**Danio rerio Crystallin, zeta (quinone reductase) (cryz) [A5PN39]**

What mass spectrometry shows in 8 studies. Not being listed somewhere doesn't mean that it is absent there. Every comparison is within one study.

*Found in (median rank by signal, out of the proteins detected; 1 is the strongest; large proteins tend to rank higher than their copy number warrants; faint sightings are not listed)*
* liver; rank 440 of 5200 (1 study)
* atrium; rank 790 of 5300 (1 study)
* ventricle; rank 790 of 5000 (1 study)
* heart; rank 600 of 1200 (1 study)
* PAC2 cells; rank 1800 of 6400 (1 study)
* eye; rank 1500 of 2700 (1 study)
* sperm; rank 2100 of 4700 (1 study)
* embryo; rank 2200 of 3800 (1 study)
* larval trunk; rank 3000 of 5700 (1 study)